APZ42_030671 Acyl-CoA synthetase long-chain, Daphnia magna

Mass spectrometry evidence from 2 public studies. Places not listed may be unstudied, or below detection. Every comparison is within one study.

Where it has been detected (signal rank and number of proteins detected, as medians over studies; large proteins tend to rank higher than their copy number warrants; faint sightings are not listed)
gut  no. 1300 of 5000 (1 study)
whole organism  no. 1100 of 2300 (1 study)
whole body  no. 1900 of 4400 (1 study)